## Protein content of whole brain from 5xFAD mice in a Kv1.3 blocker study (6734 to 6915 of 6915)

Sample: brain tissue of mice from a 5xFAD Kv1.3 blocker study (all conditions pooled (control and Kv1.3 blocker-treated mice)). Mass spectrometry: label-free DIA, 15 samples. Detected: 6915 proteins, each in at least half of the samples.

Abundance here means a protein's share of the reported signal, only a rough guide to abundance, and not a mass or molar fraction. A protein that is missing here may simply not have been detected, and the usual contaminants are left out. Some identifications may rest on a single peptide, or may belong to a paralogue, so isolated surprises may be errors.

rank,gene,protein id,amount (ppm),seen in
6734,Nle1,Q8VEJ4,0.22,13/15
6735,Pomp,Q9CQT5,0.22,9/15
6736,Bcl10,Q9Z0H7,0.22,8/15
6737,Tut1,Q8R3F9,0.22,13/15
6738,Chrna4,O70174,0.22,14/15
6739,Afg2a,Q3UMC0,0.22,15/15
6740,Rfesd,Q8K2P6,0.22,10/15
6741,Trmt1l,A2RSY6,0.21,15/15
6742,Sptlc1,O35704,0.21,14/15
6743,Rnf5,O35445,0.21,15/15
6744,Slc7a6,Q8BGK6,0.21,13/15
6745,Slc30a4,O35149,0.21,11/15
6746,Gtf3c5,Q8R2T8,0.21,15/15
6747,Clic5,Q8BXK9,0.2,14/15
6748,Eya3,P97480,0.2,9/15
6749,Slc12a7,Q9WVL3,0.2,15/15
6750,Ddx27,Q921N6,0.2,13/15
6751,Arhgef4,Q7TNR9,0.2,15/15
6752,Vamp5,Q9Z2P8,0.2,11/15
6753,Nab2,Q61127,0.2,9/15
6754,Brd8,Q8R3B7,0.2,14/15
6755,Thoc7,Q7TMY4,0.2,15/15
6756,Glrb,P48168,0.19,11/15
6757,Rfc3,Q8R323,0.19,13/15
6758,Wdfy2,Q8BUB4,0.19,14/15
6759,Tmem161b,Q8C2L6,0.19,11/15
6760,Abhd8,Q8R0P8,0.19,13/15
6761,Tmem50a,Q9CXL1,0.19,15/15
6762,Znf800,Q0VEE6,0.19,14/15
6763,Znf771,Q8BJ90,0.19,15/15
6764,Ccnt1,Q9QWV9,0.19,14/15
6765,Slc30a10,Q3UVU3,0.19,11/15
6766,Ano6,Q6P9J9,0.19,13/15
6767,Pla1a,Q8VI78,0.18,13/15
6768,Hat1,Q8BY71,0.18,8/15
6769,Ntn3,Q9R1A3,0.18,10/15
6770,Olig1,Q9JKN5,0.18,10/15
6771,Pglyrp1,O88593,0.18,14/15
6772,Pum3,Q8BKS9,0.18,9/15
6773,Gpr180,Q8BPS4,0.18,13/15
6774,Hira,Q61666,0.18,13/15
6775,Zfyve16,Q80U44,0.18,15/15
6776,Rpia,P47968,0.18,8/15
6777,Gnl2,Q99LH1,0.17,15/15
6778,Diablo,Q9JIQ3,0.17,8/15
6779,Esf1,Q3V1V3,0.17,14/15
6780,Dalrd3,Q6PJN8,0.17,15/15
6781,Mbd2,Q9Z2E1,0.17,12/15
6782,Smarca1,Q6PGB8,0.16,15/15
6783,Paip2b,Q91W45,0.16,11/15
6784,Tlr2,Q9QUN7,0.16,9/15
6785,Rchy1,Q9CR50,0.16,10/15
6786,Plekhh3,Q8VCE9,0.16,14/15
6787,Prdm13,E9PZZ1,0.16,14/15
6788,Nkap,Q9D0F4,0.16,9/15
6789,Apaf1,O88879,0.16,13/15
6790,Efhd1,Q9D4J1,0.16,15/15
6791,Rc3h2,P0C090,0.15,15/15
6792,Gvin1,Q80SU7,0.15,11/15
6793,Phc2,Q9QWH1,0.15,12/15
6794,Slc41a1,Q8BJA2,0.15,14/15
6795,Lrp8,Q924X6,0.15,15/15
6796,Ints9,Q8K114,0.15,11/15
6797,Gtpbp10,Q8K013,0.15,8/15
6798,Fbln1,Q08879,0.15,14/15
6799,Ccndbp1,Q3TVC7,0.15,13/15
6800,Alkbh3,Q8K1E6,0.14,13/15
6801,Rfxap,Q8VCG9,0.14,15/15
6802,Limd1,Q9QXD8,0.14,11/15
6803,Znrf2,Q71FD5,0.14,14/15
6804,Trim47,Q8C0E3,0.14,10/15
6805,Ppwd1,Q8CEC6,0.14,15/15
6806,Il16,O54824,0.14,14/15
6807,Myoc,O70624,0.14,12/15
6808,Trim36,Q80WG7,0.13,15/15
6809,Ddx59,Q9DBN9,0.13,15/15
6810,Plekhd1,B2RPU2,0.13,14/15
6811,Taf5,Q8C092,0.13,14/15
6812,Ngdn,Q9DB96,0.13,10/15
6813,Nup42,Q8CIC2,0.13,10/15
6814,Fhod1,Q6P9Q4,0.12,15/15
6815,Zmat3,O54836,0.12,8/15
6816,Dnaaf10,Q8BGF3,0.12,15/15
6817,Arel1,Q8CHG5,0.12,12/15
6818,Pbrm1,Q8BSQ9,0.12,9/15
6819,Mchr1,Q8JZL2,0.12,11/15
6820,Afap1,Q80YS6,0.12,11/15
6821,Cgrrf1,Q8BMJ7,0.11,14/15
6822,Dstyk,Q6XUX1,0.11,8/15
6823,Ralgapa2,A3KGS3,0.11,15/15
6824,Tspyl1,O88852,0.11,15/15
6825,Ormdl1,Q921I0,0.11,9/15
6826,Fbxo31,Q3TQF0,0.11,15/15
6827,Utp15,Q8C7V3,0.11,13/15
6828,Asb3,Q9WV72,0.11,15/15
6829,Fuca2,Q99KR8,0.11,8/15
6830,Med30,Q9CQI9,0.11,9/15
6831,Ppm1k,Q8BXN7,0.11,9/15
6832,Tent4b,Q68ED3,0.11,15/15
6833,Virma,A2AIV2,0.1,10/15
6834,Smarcad1,Q04692,0.1,15/15
6835,Nde1,Q9CZA6,0.1,14/15
6836,Arl4c,P61208,0.1,10/15
6837,Vash1,Q8C1W1,0.1,15/15
6838,Pwp2,Q8BU03,0.1,15/15
6839,Slc38a10,Q5I012,0.098,8/15
6840,Tp53bp2,Q8CG79,0.098,10/15
6841,Isg20l2,Q3U1G5,0.096,11/15
6842,Mxra7,Q9CZH7,0.093,15/15
6843,Tarbp2,P97473,0.091,10/15
6844,Noc2l,Q9WV70,0.09,15/15
6845,Tram1l1,Q8QZR0,0.09,12/15
6846,Tpst1,O70281,0.089,8/15
6847,Klhl18,E9Q4F2,0.089,14/15
6848,Mindy4,Q3UQI9,0.088,8/15
6849,Sall2,Q9QX96,0.088,14/15
6850,Actr8,Q8R2S9,0.087,10/15
6851,Supt7l,Q9CZV5,0.087,11/15
6852,Pik3ap1,Q9EQ32,0.085,12/15
6853,Nhej1,Q3KNJ2,0.085,12/15
6854,Rai1,Q61818,0.085,14/15
6855,Zhx3,Q8C0Q2,0.084,13/15
6856,Kics2,Q6P1I3,0.084,8/15
6857,Slc5a5,Q99PN0,0.083,9/15
6858,Slc45a4,Q0P5V9,0.083,14/15
6859,Cacna1d,Q99246,0.083,11/15
6860,Extl1,Q9JKV7,0.081,12/15
6861,Insyn1,Q8CD60,0.081,15/15
6862,Unc13c,Q8K0T7,0.081,11/15
6863,Rsrc2,A2RTL5,0.078,15/15
6864,Sema5b,Q60519,0.078,11/15
6865,Flywch2,Q9CQE9,0.076,14/15
6866,Crls1,Q80ZM8,0.076,13/15
6867,Polr2j,O08740,0.075,11/15
6868,Klhdc10,Q6PAR0,0.075,10/15
6869,Pan3,Q640Q5,0.075,12/15
6870,Clock,O08785,0.072,8/15
6871,Dcun1d5,Q9CXV9,0.072,12/15
6872,Klhdc8b,Q9D2D9,0.07,8/15
6873,Tusc1,Q673H1,0.07,11/15
6874,Ankrd39,Q9D2X0,0.068,8/15
6875,Rbm19,Q8R3C6,0.066,11/15
6876,Lyrm1,Q9CQB7,0.065,9/15
6877,Slc47a1,Q8K0H1,0.065,12/15
6878,Cop1,Q9R1A8,0.063,14/15
6879,Kcnh3,Q9WVJ0,0.062,11/15
6880,Igfbp2,P47877,0.062,10/15
6881,Tmem176a,Q9DCS1,0.061,11/15
6882,Jchain,P01592,0.06,9/15
6883,Asb13,Q8VBX0,0.056,9/15
6884,Znf787,Q8BIF9,0.055,10/15
6885,Uhmk1,P97343,0.054,15/15
6886,Slc35a2,Q9R0M8,0.053,11/15
6887,Kctd21,Q3URF8,0.051,8/15
6888,Ap4b1,Q9WV76,0.051,15/15
6889,Trim41,Q5NCC3,0.051,11/15
6890,Sstr3,P30935,0.05,12/15
6891,Trpc4,Q9QUQ5,0.05,10/15
6892,Foxo1,Q9R1E0,0.048,12/15
6893,Slco1a4,Q9EP96,0.048,8/15
6894,Dao,P18894,0.047,10/15
6895,Paat,Q9D2Q3,0.046,11/15
6896,Ppfibp2,O35711,0.046,13/15
6897,Fiz1,Q9WTJ4,0.046,15/15
6898,Rspo3,Q2TJ95,0.044,11/15
6899,Dok1,P97465,0.043,10/15
6900,Sox10,Q04888,0.042,9/15
6901,Taf6,Q62311,0.041,12/15
6902,Znf280c,Q6P3Y5,0.041,14/15
6903,Oxtr,P97926,0.041,13/15
6904,Chd1,P40201,0.041,10/15
6905,Ankrd33b,Q3U0L2,0.04,9/15
6906,Tmem117,Q8BH18,0.035,13/15
6907,Cgnl1,Q6AW69,0.034,14/15
6908,Myo9b,Q9QY06,0.032,14/15
6909,Slit2,Q9R1B9,0.03,13/15
6910,Vill,Q91YD6,0.028,12/15
6911,Trim37,Q6PCX9,0.026,15/15
6912,Txlng,Q8BHN1,0.019,10/15
6913,Glt8d1,Q6NSU3,0.018,8/15
6914,Rnd3,P61588,0.018,9/15
6915,Bhlhe41,Q99PV5,0.0075,8/15